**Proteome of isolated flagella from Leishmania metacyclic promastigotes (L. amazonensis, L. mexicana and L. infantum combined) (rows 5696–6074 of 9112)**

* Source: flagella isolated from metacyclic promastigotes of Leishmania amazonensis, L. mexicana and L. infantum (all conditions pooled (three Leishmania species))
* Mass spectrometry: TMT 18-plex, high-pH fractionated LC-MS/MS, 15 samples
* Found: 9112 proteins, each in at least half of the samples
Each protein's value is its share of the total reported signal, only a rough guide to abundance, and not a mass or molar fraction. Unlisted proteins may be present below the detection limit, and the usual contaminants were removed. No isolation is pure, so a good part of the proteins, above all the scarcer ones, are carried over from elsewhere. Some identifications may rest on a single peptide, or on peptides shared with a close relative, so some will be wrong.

| rank | symbol | name | share (ppm) |
| --- | --- | --- | --- |
| 5696 | LMXM_28_0530 | RAD50 DNA repair-like protein | 12 |
| 5697 | LINF_350039100 | Hypothetical_protein_-_conserved | 12 |
| 5698 | LMJF_26_1270 | J domain-containing protein | 12 |
| 5699 | LMJF_34_2820 | Regulatory subunit of protein kinase a-like protein | 12 |
| 5700 | LSCM1_06470 | DUF1935 domain-containing protein | 12 |
| 5701 | LINJ_36_3840 | Nudix hydrolase-like protein | 12 |
| 5702 | LtaPh_1406500 | Elongation of fatty acids protein | 12 |
| 5703 | LPMP_150640 | Galactose oxidase, central domain family protein | 12 |
| 5704 | LMXM_29_1990 | Cyclosome subunit-like protein | 12 |
| 5705 | LMXM_30_0300 | CRAL-TRIO domain-containing protein | 12 |
| 5706 | LMXM_27_1100 | Uncharacterized protein | 12 |
| 5707 | CGC20_4610 | [RNA-polymerase]-subunit kinase | 12 |
| 5708 | LDHU3_09.0340 | ubiquitinyl hydrolase 1 | 12 |
| 5709 | LMXM_25_1610 | JAB1/MPN/MOV34 metalloenzyme domain-containing protein | 12 |
| 5710 | LMXM_22_1300 | Autophagy-related protein | 12 |
| 5711 | LSCM1_05999 | Uncharacterized protein | 12 |
| 5712 | LINF_170016300 | ATP-dependent_RNA_helicase_-_putative | 12 |
| 5713 | LSCM4_07082 | Ribosomal protein S8 | 12 |
| 5714 | LMXM_24_0020 | Putative clathrin coat assembly protein | 12 |
| 5715 | LSCM1_05888 | Anoctamin transmembrane domain-containing protein | 12 |
| 5716 | LMXM_32_2560 | Putative Unc104-like kinesin | 12 |
| 5717 | LMXM_08_29_1930 | EF-hand domain-containing protein | 12 |
| 5718 | LgM4147LRVhigh.27.01400.00250 | Isovaleryl-coA dehydrogenase, putative | 12 |
| 5719 | LDBPK_140660 | Elongation of fatty acids protein | 12 |
| 5720 | LMXM_25_1645 | Cytochrome c oxidase copper chaperone | 12 |
| 5721 | CGC20_26370 | Hypothetical_protein_conserved | 12 |
| 5722 | LMXM_32_0900 | Dnaj chaperone-like protein | 12 |
| 5723 | CGC20_33000 | Stress responsive A/B Barrel Domain family protein | 12 |
| 5724 | LMXM_21_0720 | Uncharacterized protein | 12 |
| 5725 | LMXM_34_4650 | Protein-serine/threonine phosphatase | 12 |
| 5726 | LMJF_26_0600 | Uncharacterized protein | 12 |
| 5727 | CUR178_04235 | Paraflagellar rod protein 1D | 12 |
| 5728 | LMXM_36_0140 | Protein kinase domain-containing protein | 12 |
| 5729 | LMXM_20_1590 | Uncharacterized protein | 12 |
| 5730 | LMXM_21_1540 | Exocyst complex component Sec8 | 12 |
| 5731 | LINJ_08_1000 | Putative histone deacetylase | 12 |
| 5732 | LdCL_300041500 | sterol 22-desaturase | 12 |
| 5733 | LMJF_18_0700 | Serine/threonine-protein phosphatase 4 regulatory subunit 1 | 12 |
| 5734 | LINF_170012600 | Hypothetical_protein_-_conserved | 12 |
| 5735 | CYC3 | Putative mitotic cyclin | 12 |
| 5736 | LMJF_11_0160 | Exocyst complex component EXOC6/Sec15 N-terminal domain-containing protein | 12 |
| 5737 | LMXM_12_1230 | VTT domain-containing protein | 12 |
| 5738 | LtaPh_3015400 | Kinesin, putative | 12 |
| 5739 | LSCM1_03327 | AAA+ ATPase domain-containing protein | 12 |
| 5740 | LMXM_05_0400 | Structural maintenance of chromosomes protein | 12 |
| 5741 | LMJF_34_2670 | NADPH-cytochrome p450 reductase-like protein | 12 |
| 5742 | LINF_190017300 | Cytochrome c oxidase assembly protein COX19 | 12 |
| 5743 | LMXM_05_0740 | Vta1/callose synthase N-terminal domain-containing protein | 12 |
| 5744 | LMXM_31_2720 | Trafficking protein particle complex subunit | 12 |
| 5745 | LINF_010007600 | Thioredoxin | 12 |
| 5746 | LMXM_21_1870 | Putative histone deacetylase | 12 |
| 5747 | LMXM_07_1055 | Dpy-30 motif containing protein | 12 |
| 5748 | JIQ42_00439 | Rieske domain-containing protein | 12 |
| 5749 | LMXM_28_2250 | Glycosomal membrane protein-like protein | 12 |
| 5750 | L1648.12 | Protein N-terminal glutamine amidohydrolase | 12 |
| 5751 | CGC20_28675 | FYVE zinc finger family protein | 12 |
| 5752 | CGC20_16860 | Squalene monooxygenase | 12 |
| 5753 | LMJF_28_2290 | Translation initiation factor eIF-2B subunit epsilon | 12 |
| 5754 | CGC21_16285 | Transport protein particle (TRAPP) component family protein | 12 |
| 5755 | CGC20_34955 | glutamate-5-semialdehyde dehydrogenase | 12 |
| 5756 | LMXM_10_0960 | Uncharacterized protein | 12 |
| 5757 | LtaPh_2806300 | Dynein heavy chain, putative | 12 |
| 5758 | LMXM_04_1130 | Putative cytochrome c oxidase assembly factor | 12 |
| 5759 | LINF_010006400 | Hypothetical_protein_-_conserved | 12 |
| 5760 | LMXM_06_0430 | Kinesin motor domain-containing protein | 12 |
| 5761 | LtaPh_3426100 | RRM domain-containing protein | 12 |
| 5762 | LINJ_29_2540 | Uncharacterized protein | 12 |
| 5763 | CGC21_20190 | COP9 signalosome, subunit CSN8 family protein | 12 |
| 5764 | LMXM_30_1000 | Uncharacterized protein | 12 |
| 5765 | O00874 | DNA polymerase alpha catalytic subunit | 12 |
| 5766 | CGC20_37545 | Alpha/beta hydrolase family protein | 12 |
| 5767 | LINJ_04_1110 | Uncharacterized protein | 12 |
| 5768 | LMXM_21_0540 | Putative la RNA binding protein | 12 |
| 5769 | CGC21_23225 | DUF1861 family protein | 12 |
| 5770 | LMXM_34_2030 | EF-hand domain-containing protein | 12 |
| 5771 | LMXM_17_0170 | Uncharacterized protein | 12 |
| 5772 | LMJF_28_0310 | Uncharacterized protein | 12 |
| 5773 | LINF_330018700 | Hypothetical_protein_-_conserved | 12 |
| 5774 | LMXM_10_0950 | Translation initiation factor eIF2B subunit beta | 12 |
| 5775 | LPMP_331530 | RRM domain-containing protein | 12 |
| 5776 | CGC21_8245 | Diphthine--ammonia ligase | 12 |
| 5777 | CGC20_0335 | Insulinase (Peptidase M16) family protein | 12 |
| 5778 | LMXM_27_0745 | Stress-response A/B barrel domain-containing protein | 12 |
| 5779 | LMXM_33_2280 | Uncharacterized protein | 12 |
| 5780 | CGC20_23340 | Endonuclease/Exonuclease/phosphatase family protein | 12 |
| 5781 | LINF_210012900 | Hypothetical_protein_-_conserved | 12 |
| 5782 | CGC21_7145 | WD domain, G-beta repeat family protein | 12 |
| 5783 | CGC20_36385 | tRNA (guanine(37)-N1)-methyltransferase | 12 |
| 5784 | LMXM_30_0580 | Putative amino acid transporter aATP11 | 12 |
| 5785 | LMXM_14_0440 | FAD/NAD(P)-binding domain-containing protein | 12 |
| 5786 | LMXM_34_4660 | Putative small nuclear RNA gene activation protein (SNAP) 50 | 12 |
| 5787 | LMXM_33_0720 | Centromere protein J C-terminal domain-containing protein | 12 |
| 5788 | LtaPh_1913000 | PDZ domain-containing protein | 12 |
| 5789 | CGC21_14450 | Amastin surface glycofamily protein | 12 |
| 5790 | LINF_290020900 | 1-phosphatidylinositol 4-kinase | 12 |
| 5791 | LMXM_27_0900 | PPPDE domain-containing protein | 12 |
| 5792 | LtaPh_2507600 | Thioredoxin, putative | 12 |
| 5793 | LMXM_20_1190 | Putative calpain-like cysteine peptidase | 12 |
| 5794 | LdCL_230025100 | Qb-SNARE protein, putative | 12 |
| 5795 | CGC20_28785 | Sec1 family protein | 12 |
| 5796 | LMXM_20_0180 | Uncharacterized protein | 12 |
| 5797 | LMJF_09_0300 | Uncharacterized protein | 12 |
| 5798 | LMXM_33_1360 | Uncharacterized protein | 12 |
| 5799 | GH5_03323 | Chloride channel protein | 12 |
| 5800 | CGC20_29695 | Hypothetical_protein_conserved | 12 |
| 5801 | LMXM_30_0890 | Uncharacterized protein | 12 |
| 5802 | LMXM_33_3550 | Programmed cell death protein 2 C-terminal domain-containing protein | 12 |
| 5803 | CGC21_4635 | Pyridine nucleotide-disulfide oxidoreductase family protein | 12 |
| 5804 | LINF_030006500 | Hypothetical_protein_-_conserved | 12 |
| 5805 | LBRM_17_1600 | Rab-GAP TBC domain-containing protein | 12 |
| 5806 | LdCL_300017500 | Palmitoyltransferase | 12 |
| 5807 | LMXM_36_2300 | Uncharacterized protein | 12 |
| 5808 | CUR178_00812 | PIPK domain-containing protein | 12 |
| 5809 | LMXM_17_0870 | META domain containing protein | 12 |
| 5810 | LMXM_23_0150 | Uncharacterized protein | 12 |
| 5811 | LMXM_34_0040 | Phosphoinositide phospholipase C | 12 |
| 5812 | LSCM1_03395 | Uncharacterized protein | 12 |
| 5813 | LMXM_16_0870 | Protein kinase domain-containing protein | 12 |
| 5814 | CGC20_18940 | Rab-GTPase-TBC domain family protein | 12 |
| 5815 | LtaPh_0204551 | Uncharacterized protein | 12 |
| 5816 | LMJF_29_2810 | Ribonuclease inhibitor-like protein | 12 |
| 5817 | LtaPh_1703000 | Histone H2A | 12 |
| 5818 | LdCL_230025700 | Uncharacterized protein | 12 |
| 5819 | LINJ_18_0120 | Uncharacterized protein | 12 |
| 5820 | LSCM1_05083 | PPIase cyclophilin-type domain-containing protein | 12 |
| 5821 | LMXM_23_0680 | Primase C-terminal 2 domain-containing protein | 12 |
| 5822 | LMXM_36_1920 | Paraflagellar rod protein | 12 |
| 5823 | LMXM_36_4145 | Transcription factor S-II-like protein | 12 |
| 5824 | CGC20_11555 | Phosducin family protein | 12 |
| 5825 | LMXM_34_4540 | FPL domain-containing protein | 12 |
| 5826 | CGC21_32845 | Tim10/DDP zinc finger family protein | 12 |
| 5827 | LINJ_30_2580 | Uncharacterized protein | 12 |
| 5828 | LMXM_03_0210 | Protein kinase domain-containing protein | 12 |
| 5829 | LMXM_15_0960 | Sulfhydryl oxidase | 12 |
| 5830 | LMXM_34_0620 | Transmembrane protein | 12 |
| 5831 | LMXM_16_0930 | Charged multivesicular body protein 6 | 12 |
| 5832 | LDBPK_040600 | Uncharacterized protein | 12 |
| 5833 | LMJF_17_0440 | Uncharacterized protein | 12 |
| 5834 | LMXM_14_0660 | Elongation of fatty acids protein | 12 |
| 5835 | LtaPh_3307100 | Uncharacterized protein | 12 |
| 5836 | LMXM_13_0400 | Sister chromatid cohesion protein | 12 |
| 5837 | LMJF_36_0840 | C3H1-type domain-containing protein | 12 |
| 5838 | CGC20_20165 | Uncharacterized protein | 12 |
| 5839 | LMJF_20_0680 | Hikeshi-like C-terminal domain-containing protein | 12 |
| 5840 | LMXM_13_1080 | Uncharacterized protein | 12 |
| 5841 | LMXM_09_1180 | Uncharacterized protein | 12 |
| 5842 | CGC21_20010 | Uncharacterized protein | 12 |
| 5843 | CGC20_30585 | Non-SMC mitotic condensation complex subunit 1 family protein | 12 |
| 5844 | LMXM_36_1720 | Neurobeachin/beige protein | 12 |
| 5845 | LMXM_13_0080 | Mitochondrial DNA polymerase I protein B,putative | 12 |
| 5846 | CGC20_9140 | Hypothetical_protein_conserved | 12 |
| 5847 | LINF_150015800 | Hypothetical_protein_-_conserved | 12 |
| 5848 | LMXM_28_1260 | Uncharacterized protein | 12 |
| 5849 | LMXM_26_0690 | t-SNARE coiled-coil homology domain-containing protein | 12 |
| 5850 | LtaPh_2616300 | U-box domain-containing protein | 12 |
| 5851 | CGC20_36695 | Glycosyl transferases group 1 family protein | 12 |
| 5852 | LMXM_10_0060 | Thymidylate kinase-like protein | 12 |
| 5853 | LDHU3_33.3930 | Hypothetical_protein_conserved | 12 |
| 5854 | LMJF_36_1920 | Paraflagellar rod protein | 12 |
| 5855 | GH5_02427 | Phosphoglycerate mutase | 12 |
| 5856 | CGC20_17380 | Sec63 Brl domain family protein | 12 |
| 5857 | LtaPh_1209300 | NADH:flavin oxidoreductase/NADH oxidase, putative | 12 |
| 5858 | LINJ.12.0610 | Serine/threonine-protein phosphatase | 12 |
| 5859 | LMXM_16_0680 | DNA-(apurinic or apyrimidinic site) endonuclease | 12 |
| 5860 | Pxn3 | thioredoxin-dependent peroxiredoxin | 12 |
| 5861 | LtaPh_2317900 | Transmembrane protein | 12 |
| 5862 | LMXM_11_1290 | Putative ABC transporter | 12 |
| 5863 | LMXM_26_0190 | Scaffold protein Nfu/NifU N-terminal domain-containing protein | 12 |
| 5864 | CGC21_7120 | ATPase associated with various cellular activities (AAA) family protein | 12 |
| 5865 | LDBPK_321420 | RNA guanylyltransferase, putative | 11 |
| 5866 | LMJF_36_3190 | CCHC-type domain-containing protein | 11 |
| 5867 | LMXM_21_0440 | Ubiquitin-conjugating enzyme-like protein | 11 |
| 5868 | LDBPK_020590 | WD domain, G-beta repeat family protein | 11 |
| 5869 | LMXM_06_1060 | Fe2OG dioxygenase domain-containing protein | 11 |
| 5870 | LDHU3_21.0570 | Vacuolar protein sorting-associated protein 35 | 11 |
| 5871 | LMXM_09_1260 | Bromo domain-containing protein | 11 |
| 5872 | LINF_250018800 | Hypothetical_protein_-_conserved | 11 |
| 5873 | LMXM_09_0330 | CHASE domain-containing protein | 11 |
| 5874 | LINF_310038100 | Hypothetical_protein_-_conserved | 11 |
| 5875 | LtaPh_2301600 | V-type proton ATPase proteolipid subunit | 11 |
| 5876 | LINF_130009100 | Long-chain-fatty-acid-CoA_ligase_-_putative | 11 |
| 5877 | LMXM_36_0240 | Uncharacterized protein | 11 |
| 5878 | JIQ42_04353 | Kinesin motor domain-containing protein | 11 |
| 5879 | LINF_310032200 | Metal-ion_transporter_-_putative | 11 |
| 5880 | LtaPh_1105200 | mRNA (guanine-N(7))-methyltransferase | 11 |
| 5881 | LMXM_13_0010 | Uncharacterized protein | 11 |
| 5882 | GH5_08203 | Uncharacterized protein | 11 |
| 5883 | LgM4147LRVhigh.28.01530.00130 | DNA-direcetd RNA polymerase II, subunit 9,putative | 11 |
| 5884 | LMXM_08_29_1110 | Uncharacterized protein | 11 |
| 5885 | LMJF_23_1770 | Putative Csl4p homologue | 11 |
| 5886 | GPI | Glucose-6-phosphate isomerase | 11 |
| 5887 | CGC21_26285 | Thioredoxin family protein | 11 |
| 5888 | LDBPK_120710 | DnaJ domain containing protein, putative | 11 |
| 5889 | GH5_05068 | Uncharacterized protein | 11 |
| 5890 | LMXM_08_29_0200 | SNF2 DNA repair protein | 11 |
| 5891 | LMXM_24_1110 | Putative formin | 11 |
| 5892 | LMXM_10_0560 | Zinc binding dehydrogenase-like protein | 11 |
| 5893 | LMJF_31_1420 | Uncharacterized protein | 11 |
| 5894 | LINF_150017400 | Calmodulin-like_protein | 11 |
| 5895 | LMXM_32_1020 | PSP1 C-terminal domain-containing protein | 11 |
| 5896 | LMXM_33_0030 | non-specific serine/threonine protein kinase | 11 |
| 5897 | LMXM_15_0690 | Threonyl/alanyl tRNA synthetase SAD domain-containing protein | 11 |
| 5898 | CGC21_16210 | Uncharacterized protein | 11 |
| 5899 | LMXM_26_1840 | Uncharacterized protein | 11 |
| 5900 | LPMP_291050 | Plectin-like protein | 11 |
| 5901 | LMJF_24_2330 | Trichohyalin-plectin-homology domain-containing protein | 11 |
| 5902 | LMXM_16_0840 | SET domain-containing protein | 11 |
| 5903 | LDBPK_313160 | Hypothetical_protein_conserved | 11 |
| 5904 | CGC21_17400 | Oxidoreductase family, NAD-binding Rossmann fold protein | 11 |
| 5905 | LMXM_27_1760 | C-CAP/cofactor C-like domain-containing protein | 11 |
| 5906 | LMXM_18_0840 | Uncharacterized protein | 11 |
| 5907 | LINF_360063100 | 2-methoxy-6-polyprenyl-1,4-benzoquinol methylase, mitochondrial | 11 |
| 5908 | LSCM4_03426 | J domain-containing protein | 11 |
| 5909 | LMXM_36_0380 | Uncharacterized protein | 11 |
| 5910 | LINJ_25_2480 | adenylate kinase | 11 |
| 5911 | LMXM_25_1260 | Uncharacterized protein | 11 |
| 5912 | LMXM_23_1490 | Leucine-rich repeat protein (LRRP) | 11 |
| 5913 | LMXM_21_1300 | Prokaryotic-type class I peptide chain release factors domain-containing protein | 11 |
| 5914 | CGC20_39660 | Uncharacterized protein | 11 |
| 5915 | CGC20_3280 | Uncharacterized protein | 11 |
| 5916 | LgM4147LRVhigh.17.00630.01460 | Translation initiation factor, putative | 11 |
| 5917 | LMXM_29_0810 | Alpha N-terminal protein methyltransferase 1 | 11 |
| 5918 | CGC20_16635 | Acetyltransferase (GNAT) family protein | 11 |
| 5919 | LINF_010006700 | CLC-type_chloride_channel_-_putativeGeneDB:LmjF.01.0180 | 11 |
| 5920 | LMXM_29_2770 | Putative superoxide dismutase | 11 |
| 5921 | LMXM_36_0910 | Mitogen-activated protein kinase-like protein | 11 |
| 5922 | LINJ_35_0350 | Uncharacterized protein | 11 |
| 5923 | LINJ_15_0420 | Putative 60S acidic ribosomal protein | 11 |
| 5924 | LMJF_29_0940 | 5-histidylcysteine sulfoxide synthase | 11 |
| 5925 | LdCL_280015900 | Uncharacterized protein | 11 |
| 5926 | LDHU3_27.1350 | Hypothetical_protein_conserved | 11 |
| 5927 | LSCM1_02212 | P25-alpha | 11 |
| 5928 | LdCL_090011500 | DNA 3'-5' helicase | 11 |
| 5929 | LdCL_360060000 | 32 kDa ER-associated protein, putative | 11 |
| 5930 | LINF_210017000 | Hypothetical_protein_-_conserved | 11 |
| 5931 | LMJF_08_0430 | Uncharacterized protein | 11 |
| 5932 | LdCL_340036200 | Nucleoside diphosphate kinase, putative | 11 |
| 5933 | CGC20_39530 | Uncharacterized protein | 11 |
| 5934 | LdCL_330031800 | TBC1 domain family member 23 | 11 |
| 5935 | LMXM_09_0480 | Integral membrane protein | 11 |
| 5936 | CGC20_23190 | Uncharacterized protein | 11 |
| 5937 | CUR178_01337 | COP9 signalosome complex subunit 1 | 11 |
| 5938 | LMJF_20_1010 | Putative glutaredoxin | 11 |
| 5939 | JIQ42_03047 | Uncharacterized protein | 11 |
| 5940 | LMXM_22_0160 | C3H1-type domain-containing protein | 11 |
| 5941 | CGC21_7255 | CRAL/TRIO domain family protein | 11 |
| 5942 | CGC20_1710 | Hypothetical_protein_conserved | 11 |
| 5943 | LMJF_30_2750 | 39S ribosomal protein L28, mitochondrial | 11 |
| 5944 | LMXM_24_2190 | Uncharacterized protein | 11 |
| 5945 | LINJ_19_0130 | Uncharacterized protein | 11 |
| 5946 | LdCL_040016100 | Acyltransferase-like protein, copy 1 | 11 |
| 5947 | LgM4147LRVhigh.32.01870.00590 | R-SNARE protein, putative | 11 |
| 5948 | LMXM_36_5580 | Uncharacterized protein | 11 |
| 5949 | LINF_350053800 | Histidine_phosphatase_superfamily_(Branch_1)_-_pu tative | 11 |
| 5950 | JIQ42_06803 | RRM domain-containing protein | 11 |
| 5951 | LtaPh_2626400 | Uncharacterized protein | 11 |
| 5952 | CGC20_14125 | Isopentenyl-diphosphate delta-isomerase (Type II), putative | 11 |
| 5953 | LMXM_16_0350 | Fe2OG dioxygenase domain-containing protein | 11 |
| 5954 | LMXM_22_1270 | MORN repeat-containing protein 5 | 11 |
| 5955 | LtaPh_0401500 | Uncharacterized protein | 11 |
| 5956 | LdCL_310010500 | Uncharacterized protein | 11 |
| 5957 | CGC21_11310 | Hypothetical_protein | 11 |
| 5958 | LINF_080012950 | Amastin-like_protein | 11 |
| 5959 | Q25316 | Tubulin beta chain | 11 |
| 5960 | LMXM_33_3080 | Putative exosome subunit rrp6p homologue | 11 |
| 5961 | LMXM_02_0240 | Glycosyltransferase 2-like domain-containing protein | 11 |
| 5962 | CGC21_16425 | UBA/TS-N domain family protein | 11 |
| 5963 | LSCM1_00638 | Cilia- and flagella-associated protein 206 | 11 |
| 5964 | LMXM_36_1950 | Putative mismatch repair protein MSH8 | 11 |
| 5965 | LdCL_150018000 | Ubiquitin-fold modifier-conjugating enzyme 1 | 11 |
| 5966 | LSCM1_03201 | Uncharacterized protein | 11 |
| 5967 | LBRM_19_1240 | Uncharacterized protein | 11 |
| 5968 | LMXM_20_0840 | Cytochrome c oxidase assembly factor-like protein | 11 |
| 5969 | LDBPK_320760 | Pan3 pseudokinase domain-containing protein | 11 |
| 5970 | CGC20_10465 | Centrosomal protein 43 | 11 |
| 5971 | LDHU3_31.5500 | Hypothetical_protein_conserved | 11 |
| 5972 | CGC21_17275 | propanoyl-CoA C-acyltransferase | 11 |
| 5973 | LMXM_33_4550 | Cell differentiation protein-like protein | 11 |
| 5974 | CGC20_7125 | Sm protein E | 11 |
| 5975 | LtaPh_0102900 | COX assembly mitochondrial protein | 11 |
| 5976 | CGC20_39110 | C3H1-type domain-containing protein | 11 |
| 5977 | LtaPh_2113100 | Uncharacterized protein | 11 |
| 5978 | CGC21_8795 | Uncharacterized protein | 11 |
| 5979 | LMXM_08_1091 | RING-type domain-containing protein | 11 |
| 5980 | LMXM_16_0050 | ATP-dependent RNA helicase | 11 |
| 5981 | CGC21_14085 | CRAL/TRIO domain family protein | 11 |
| 5982 | LMXM_24_1440 | HpcH/HpaI aldolase/citrate lyase domain-containing protein | 11 |
| 5983 | LMJF_35_0610 | Uncharacterized protein | 11 |
| 5984 | LINF_130022300 | Pyrroline-5-carboxylate reductase | 11 |
| 5985 | LMXM_09_0380 | Uncharacterized protein | 11 |
| 5986 | LINJ_04_0890 | Uncharacterized protein | 11 |
| 5987 | LMXM_12_0330 | Uncharacterized protein | 11 |
| 5988 | LMXM_32_2650 | THIF-type NAD/FAD binding fold domain-containing protein | 11 |
| 5989 | LMXM_27_1300 | C3H1-type domain-containing protein | 11 |
| 5990 | LgM4147LRVhigh.32.01860.00560 | RNA helicase | 11 |
| 5991 | JIQ42_00117 | Uncharacterized protein | 11 |
| 5992 | LINF_090018900 | Hypothetical_protein_-__conserved | 11 |
| 5993 | LdCL_340012500 | ATP-binding cassette protein subfamily C, member 8, putative | 11 |
| 5994 | LPMP_050600 | Ubiquitin-like domain-containing protein | 11 |
| 5995 | LMXM_33_0750 | Uncharacterized protein | 11 |
| 5996 | CGC20_36475 | Hypothetical_protein_conserved | 11 |
| 5997 | CUR178_01126 | FCP1 homology domain-containing protein | 11 |
| 5998 | LMXM_19_1150 | RING-type domain-containing protein | 11 |
| 5999 | CGC21_13815 | Uncharacterized protein | 11 |
| 6000 | CUR178_07015 | Transmembrane protein 135 N-terminal domain-containing protein | 11 |
| 6001 | LINJ_30_1510 | Putative kinesin | 11 |
| 6002 | CUR178_06436 | Kinesin motor domain-containing protein | 11 |
| 6003 | LtaPh_0409100 | Chaperone protein DNAJ, putative | 11 |
| 6004 | LPMP_262350 | Fibronectin type-III domain-containing protein | 11 |
| 6005 | CGC20_8465 | HhH-GPD base excision DNA repair family protein | 11 |
| 6006 | CGC20_35345 | GDSL-like Lipase/Acylhydrolase family protein | 11 |
| 6007 | CGC20_7780 | Rhodanese-like domain containing protein, putative | 11 |
| 6008 | LSM4 | U6 snRNA-associated Sm-like protein LSm4 | 11 |
| 6009 | LdCL_270016000 | Vesicle-fusing ATPase | 11 |
| 6010 | LMXM_27_0940 | Xrn1 N-terminal domain-containing protein | 11 |
| 6011 | LMXM_27_1040 | Uncharacterized protein | 11 |
| 6012 | LMXM_26_0770 | Uncharacterized protein | 11 |
| 6013 | LDBPK_292380 | Phospholipid/glycerol acyltransferase domain-containing protein | 11 |
| 6014 | LMXM_31_1470 | TRAF3-interacting protein 1 N-terminal domain-containing protein | 11 |
| 6015 | LINF_250013400 | Hypothetical_protein_-_conserved | 11 |
| 6016 | LMXM_09_1350 | HIG1 domain-containing protein | 11 |
| 6017 | LMXM_27_0060 | Uncharacterized protein | 11 |
| 6018 | CGC20_37865 | Uncharacterized protein | 11 |
| 6019 | LtaPh_2308200 | Ubiquitin-like 1-activating enzyme E1A | 11 |
| 6020 | LMXM_34_3000 | Uncharacterized protein | 11 |
| 6021 | LMJF_35_1080 | Peroxisomal membrane protein PEX16 | 11 |
| 6022 | LtaPh_1701661 | adenylate cyclase | 11 |
| 6023 | LINJ_36_4890 | Uncharacterized protein | 11 |
| 6024 | LMXM_13_1400 | Guanine nucleotide-binding protein subunit beta-like protein | 11 |
| 6025 | LgM4147LRVhigh.17.00630.01110 | PDEase domain-containing protein | 11 |
| 6026 | LBRM_16_1480 | Paraflagellar rod protein 2C | 11 |
| 6027 | CGC20_26310 | Hypothetical_protein_conserved | 11 |
| 6028 | LINF_320028500 | Hypothetical_protein_-_conserved | 11 |
| 6029 | LSCM4_07552 | Uncharacterized protein | 11 |
| 6030 | LINF_160014800 | EF-hand_domain_containing_protein_-_putative | 11 |
| 6031 | LMXM_19_0380 | PDZ domain-containing protein | 11 |
| 6032 | LtaPh_0506300 | Uncharacterized protein | 11 |
| 6033 | LBRM2904_15.0070 | Possible_lysine_decarboxylase | 11 |
| 6034 | LMXM_34_3230 | Putative cystathione gamma lyase | 11 |
| 6035 | LMJF_07_0690 | Protein kinase domain-containing protein | 11 |
| 6036 | CGC20_0190 | 18S rRNA biogenesis protein RCL1 | 11 |
| 6037 | LBRM2904_20.0370 | DNA-directed RNA polymerase subunit | 11 |
| 6038 | GH5_05082 | Uncharacterized protein | 11 |
| 6039 | LdCL_240015800 | AKAP7 2'5' RNA ligase-like domain containing protein, putative | 11 |
| 6040 | LdCL_270008500 | ATPase, putative | 11 |
| 6041 | LMXM_10_1220 | Ataxin-10 domain-containing protein | 11 |
| 6042 | LMXM_13_0980 | Putative AMP deaminase (Amp deaminase-like protein) | 11 |
| 6043 | LMXM_15_0320 | BD-FAE-like domain-containing protein | 11 |
| 6044 | LINJ_35_1800 | Trypanin-like protein | 11 |
| 6045 | LMXM_34_2150 | Short-chain dehydrogenase | 11 |
| 6046 | LMXM_25_2160 | Ubiquitin-like domain-containing protein | 11 |
| 6047 | CGC20_13900 | Uncharacterized protein | 11 |
| 6048 | LMJF_15_0130 | Putative ATP-dependent RNA helicase | 11 |
| 6049 | LMXM_08_29_0380 | C2 domain-containing protein | 11 |
| 6050 | CGC20_10430 | ribonuclease P | 11 |
| 6051 | LMXM_36_6190 | Uncharacterized protein | 11 |
| 6052 | LMXM_24_0530 | ENT domain-containing protein | 10 |
| 6053 | LPMP_111110 | 60S ribosomal protein L28, putative | 10 |
| 6054 | LMXM_27_0680 | Putative amino acid permease | 10 |
| 6055 | LMXM_30_0600 | Uncharacterized protein | 10 |
| 6056 | LtaPh_0104700 | Uncharacterized protein | 10 |
| 6057 | LMXM_16_0010 | Large ribosomal subunit protein uL15/eL18 domain-containing protein | 10 |
| 6058 | LMXM_02_0080 | Uncharacterized protein | 10 |
| 6059 | CGC20_7615 | Leucine Rich repeat family protein | 10 |
| 6060 | LMXM_28_2640 | Molybdenum cofactor biosynthesis protein,putative | 10 |
| 6061 | LMXM_30_2530 | EGF-like domain-containing protein | 10 |
| 6062 | CGC20_14780 | Uncharacterized protein | 10 |
| 6063 | LMJF_36_4150 | Dynein regulatory complex protein 9 | 10 |
| 6064 | LMXM_31_2540 | HD/PDEase domain-containing protein | 10 |
| 6065 | LMXM_27_1460 | Proteasome regulatory non-ATP-ase subunit 3,putative | 10 |
| 6066 | LSCM1_02545 | NF-kappa-B-activating protein C-terminal domain-containing protein | 10 |
| 6067 | LMXM_29_2400 | Uncharacterized protein | 10 |
| 6068 | GH5_07238 | Leucine-rich repeat protein | 10 |
| 6069 | LMXM_36_3190 | CCHC-type domain-containing protein | 10 |
| 6070 | LMXM_16_1580 | Putative kinesin | 10 |
| 6071 | CGC20_8805 | B3/4 domain family protein | 10 |
| 6072 | LMXM_34_0990 | UBX domain-containing protein | 10 |
| 6073 | CGC21_4155 | Uncharacterized protein | 10 |
| 6074 | LMXM_26_0750 | RCC1-like domain-containing protein | 10 |